**Proteome of a Xylanibacter ruminicola and Anaerobutyricum hallii co-culture grown on fructose [1-150 of 301]**

Two rumen- and gut-associated anaerobes, the polysaccharide degrader Xylanibacter (formerly Prevotella) ruminicola and the butyrate producer Anaerobutyricum (formerly Eubacterium) hallii, were grown together anaerobically in YCFA medium with fructose as the added carbon source. Proteins were extracted from the cell pellet. The culture was part of a study asking how bacteria adjust their proteomes depending on which partner species they share a culture with.

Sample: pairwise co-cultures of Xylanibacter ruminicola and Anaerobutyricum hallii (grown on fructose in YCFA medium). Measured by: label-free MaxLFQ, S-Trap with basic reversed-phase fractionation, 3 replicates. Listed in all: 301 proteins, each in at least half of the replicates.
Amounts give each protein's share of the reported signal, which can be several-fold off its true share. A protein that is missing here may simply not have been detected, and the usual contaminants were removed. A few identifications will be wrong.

1. WP_096238951.1 enoyl-CoA hydratase [2.8%]
2. WP_096241303.1 propanediol/glycerol family dehydratase large subunit [2.3%]
3. WP_096239028.1 pyruvate:ferredoxin (flavodoxin) oxidoreductase [2.2%]
4. WP_096239601.1 dihydroxyacetone kinase subunit DhaK [1.7%]
5. WP_096239004.1 glycerol kinase GlpK [1.5%]
6. WP_005346657.1 ketol-acid reductoisomerase [1.4%]
7. WP_096241401.1 bifunctional diaminohydroxyphosphoribosylaminopyrimidine deaminase/5-amino-6-(5-phosphoribosylamino)uracil reductase RibD [1.2%]
8. WP_096239574.1 bifunctional 4-hydroxy-3-methylbut-2-enyl diphosphate reductase/30S ribosomal protein S1 [1.2%]
9. WP_021906452.1 electron transfer flavoprotein subunit beta/FixA family protein [1.1%]
10. WP_096241301.1 diol dehydratase small subunit [1.1%]
11. WP_096241399.1 6,7-dimethyl-8-ribityllumazine synthase [1%]
12. WP_096238934.1 cytidylate kinase-like family protein [1%]
13. WP_096241302.1 propanediol/glycerol family dehydratase medium subunit [0.95%]
14. WP_096239083.1 class II fructose-1,6-bisphosphate aldolase [0.87%]
15. WP_096239467.1 NADP-specific glutamate dehydrogenase [0.86%]
16. WP_096241126.1 30S ribosomal protein S8 [0.82%]
17. WP_096241211.1 elongation factor Tu [0.81%]
18. WP_096240742.1 phosphoenolpyruvate--protein phosphotransferase [0.68%]
19. WP_096241283.1 phosphate acetyltransferase [0.63%]
20. WP_021908208.1 4Fe-4S dicluster domain-containing protein [0.61%]
21. WP_096241215.1 transketolase family protein [0.61%]
22. WP_096240551.1 chaperonin GroEL [0.6%]
23. WP_096241125.1 50S ribosomal protein L6 [0.6%]
24. WP_021907074.1 BMC domain-containing protein [0.55%]
25. WP_005344954.1 30S ribosomal protein S7 [0.54%]
26. WP_096239530.1 PTS mannose transporter subunit IIAB [0.53%]
27. WP_021907780.1 glucose-6-phosphate isomerase [0.52%]
28. WP_096239055.1 6-phosphofructokinase [0.48%]
29. WP_096238955.1 butyryl-CoA:acetate CoA-transferase [0.46%]
30. WP_096241174.1 substrate-binding domain-containing protein [0.46%]
31. WP_096241400.1 GTP cyclohydrolase II [0.45%]
32. WP_096239362.1 trigger factor [0.41%]
33. WP_005349454.1 glucose-1-phosphate adenylyltransferase [0.4%]
34. WP_096240912.1 threonine synthase [0.4%]
35. WP_096239481.1 ABC transporter substrate-binding protein [0.39%]
36. WP_096239108.1 glutamine--fructose-6-phosphate transaminase (isomerizing) [0.37%]
37. WP_096240718.1 carboxyl transferase [0.37%]
38. WP_096239422.1 rubrerythrin family protein [0.34%]
39. WP_021907829.1 50S ribosomal protein L2 [0.34%]
40. WP_096239081.1 phospho-sugar mutase [0.32%]
41. WP_096239677.1 transporter substrate-binding domain-containing protein [0.32%]
42. recA Protein RecA from Xylanibacter ruminicola [0.32%]
43. WP_096239214.1 shikimate dehydrogenase [0.31%]
44. WP_096241194.1 pyruvate kinase [0.3%]
45. WP_096241115.1 DNA-directed RNA polymerase subunit alpha [0.3%]
46. WP_096241090.1 50S ribosomal protein L10 [0.29%]
47. WP_096239564.1 elongation factor G [0.28%]
48. WP_096241122.1 NAD(P)/FAD-dependent oxidoreductase [0.26%]
49. WP_005344640.1 30S ribosomal protein S9 [0.26%]
50. WP_096239363.1 ATP-dependent Clp endopeptidase proteolytic subunit ClpP [0.25%]
51. WP_096240966.1 phosphoribosylaminoimidazolesuccinocarboxamide synthase [0.25%]
52. WP_096240733.1 phosphoribosylamine--glycine ligase [0.24%]
53. WP_096239388.1 carbamoyl-phosphate synthase large subunit [0.24%]
54. WP_096241314.1 Ig-like domain-containing protein [0.22%]
55. WP_096240845.1 4-hydroxy-tetrahydrodipicolinate synthase [0.22%]
56. WP_096239088.1 ABC transporter substrate-binding protein [0.22%]
57. WP_096239391.1 LL-diaminopimelate aminotransferase [0.21%]
58. WP_096239423.1 signal recognition particle protein [0.21%]
59. axeA1 Acetylxylan esterase from Xylanibacter ruminicola [0.21%]
60. WP_096240271.1 phosphoribosylformylglycinamidine synthase [0.2%]
61. WP_021907833.1 50S ribosomal protein L29 [0.2%]
62. WP_096239531.1 PTS mannose/fructose/sorbose transporter family subunit IID [0.19%]
63. WP_096240487.1 NADPH-dependent glutamate synthase [0.19%]
64. WP_096240734.1 phosphoribosylformylglycinamidine cyclo-ligase [0.19%]
65. WP_021907073.1 NADH dehydrogenase [0.19%]
66. WP_096238846.1 Fe-S-containing hydro-lyase [0.19%]
67. WP_096240381.1 putative manganese-dependent inorganic diphosphatase [0.19%]
68. WP_021908301.1 glucose-1-phosphate thymidylyltransferase RfbA [0.18%]
69. WP_096239455.1 4Fe-4S binding protein [0.18%]
70. WP_096239185.1 ABC transporter substrate-binding protein [0.18%]
71. WP_021908331.1 F0F1 ATP synthase subunit beta [0.18%]
72. WP_096239679.1 amino acid ABC transporter ATP-binding protein [0.18%]
73. WP_096239812.1 FprA family A-type flavoprotein [0.18%]
74. WP_096239080.1 proline--tRNA ligase [0.17%]
75. WP_096240525.1 cysteine--tRNA ligase [0.17%]
76. WP_096241299.1 BMC domain-containing protein [0.16%]
77. WP_096239610.1 transcription termination/antitermination protein NusA [0.16%]
78. WP_096241574.1 glycine--tRNA ligase [0.16%]
79. WP_096241298.1 hypothetical protein [0.15%]
80. WP_096239112.1 branched-chain amino acid aminotransferase [0.15%]
81. WP_096241138.1 F0F1 ATP synthase subunit beta [0.15%]
82. WP_021907411.1 Mrp/NBP35 family ATP-binding protein [0.15%]
83. WP_096239177.1 diaminopimelate dehydrogenase [0.14%]
84. WP_096239349.1 L,D-transpeptidase family protein [0.14%]
85. WP_096239503.1 molybdopterin-dependent oxidoreductase [0.14%]
86. WP_096240715.1 oxaloacetate decarboxylase subunit alpha [0.14%]
87. WP_096240523.1 23S rRNA (guanosine(2251)-2'-O)-methyltransferase RlmB [0.13%]
88. WP_096238916.1 serine--tRNA ligase [0.13%]
89. WP_096239873.1 glutamine synthetase type III [0.13%]
90. WP_005349917.1 sodium ion-translocating decarboxylase subunit beta [0.13%]
91. WP_021907271.1 basic amino acid ABC transporter substrate-binding protein [0.12%]
92. WP_096239890.1 electron transport complex subunit RsxC [0.12%]
93. WP_096240846.1 histidine--tRNA ligase [0.12%]
94. WP_096240543.1 amidohydrolase [0.12%]
95. WP_096239064.1 hypothetical protein [0.12%]
96. WP_096239070.1 PTS transporter subunit EIIA [0.11%]
97. WP_096239518.1 ribulokinase [0.11%]
98. WP_096239596.1 alanine--tRNA ligase [0.11%]
99. WP_096240996.1 glutamine-hydrolyzing GMP synthase [0.11%]
100. WP_096238863.1 glutamate--tRNA ligase [0.11%]
101. WP_021908347.1 riboflavin synthase [0.11%]
102. WP_096239069.1 1-phosphofructokinase [0.11%]
103. WP_096239584.1 pyridoxal phosphate-dependent aminotransferase [0.11%]
104. WP_005347536.1 30S ribosomal protein S17 [0.11%]
105. WP_096239118.1 ABC transporter substrate-binding protein [0.11%]
106. WP_096239400.1 3-isopropylmalate dehydratase large subunit [0.11%]
107. WP_096239729.1 2-hydroxyacyl-CoA dehydratase [0.1%]
108. WP_096241140.1 F0F1 ATP synthase subunit alpha [0.1%]
109. WP_096239005.1 Asp-tRNA(Asn)/Glu-tRNA(Gln) amidotransferase subunit GatA [0.096%]
110. WP_021906775.1 citrate/2-methylcitrate synthase [0.096%]
111. WP_096239089.1 ABC transporter ATP-binding protein [0.096%]
112. WP_022170698.1 ribose-phosphate pyrophosphokinase [0.093%]
113. WP_096241300.1 diol dehydratase reactivase subunit alpha [0.092%]
114. WP_096241365.1 leucyl aminopeptidase [0.091%]
115. WP_096240864.1 hydratase [0.088%]
116. WP_021906139.1 arginine--tRNA ligase [0.086%]
117. WP_021907914.1 adenylosuccinate lyase [0.086%]
118. WP_096240489.1 glutamine--tRNA ligase/YqeY domain fusion protein [0.085%]
119. WP_096239187.1 cobalamin biosynthesis protein CobW [0.083%]
120. WP_096240959.1 aminoacyl-histidine dipeptidase [0.083%]
121. WP_096240951.1 valine--tRNA ligase [0.082%]
122. WP_096241404.1 50S ribosomal protein L9 [0.081%]
123. WP_096241390.1 hypothetical protein [0.081%]
124. WP_096241521.1 HPr(Ser) kinase/phosphatase [0.08%]
125. WP_096240967.1 ATP-dependent metallopeptidase FtsH/Yme1/Tma family protein [0.08%]
126. WP_096238869.1 aminotransferase class V-fold PLP-dependent enzyme [0.08%]
127. WP_096239006.1 Asp-tRNA(Asn)/Glu-tRNA(Gln) amidotransferase subunit GatB [0.08%]
128. WP_096241539.1 UDP-N-acetylmuramoyl-L-alanyl-D-glutamate--2,6-diaminopimelate ligase [0.08%]
129. WP_096240841.1 NADP-dependent isocitrate dehydrogenase [0.079%]
130. WP_096239215.1 type I 3-dehydroquinate dehydratase [0.079%]
131. WP_096239332.1 aminotransferase [0.079%]
132. WP_096241216.1 transketolase [0.078%]
133. WP_096239525.1 nickel-dependent lactate racemase [0.078%]
134. WP_096239448.1 acetyl-CoA carboxylase biotin carboxyl carrier protein [0.077%]
135. WP_021907010.1 diol dehydratase reactivase subunit alpha [0.077%]
136. WP_096240386.1 hypothetical protein [0.076%, seen in 2 of 3]
137. WP_096238961.1 single-stranded DNA-binding protein [0.076%]
138. WP_096239708.1 O-acetylhomoserine aminocarboxypropyltransferase/cysteine synthase [0.075%]
139. WP_096241507.1 YidC/Oxa1 family membrane protein insertase [0.074%]
140. WP_096239077.1 pantoate--beta-alanine ligase [0.073%]
141. WP_096239021.1 phenylalanine--tRNA ligase subunit beta [0.073%]
142. WP_096239721.1 alanine:cation symporter family protein [0.073%]
143. WP_096240949.1 hypothetical protein [0.071%]
144. WP_096239074.1 methionine adenosyltransferase [0.07%]
145. WP_096240719.1 orotate phosphoribosyltransferase [0.068%]
146. WP_096238873.1 methionine--tRNA ligase [0.067%]
147. WP_096239402.1 acetate kinase [0.067%]
148. WP_096240558.1 polysaccharide deacetylase family protein [0.066%]
149. WP_096241217.1 cysteine desulfurase NifS [0.065%]
150. WP_096239875.1 dihydropteroate synthase [0.063%]

The most abundant proteins are largely those of A. hallii, and X. ruminicola proteins such as the beta-xylosidase Xyl3A rank very low. Prominent A. hallii proteins include the diol/glycerol dehydratase subunits, glycerol kinase and dihydroxyacetone kinase, which point to glycerol and propanediol metabolism. Butyrate-pathway enzymes are also present: enoyl-CoA hydratase is the top-ranked protein, and butyryl-CoA:acetate CoA-transferase ranks well below it.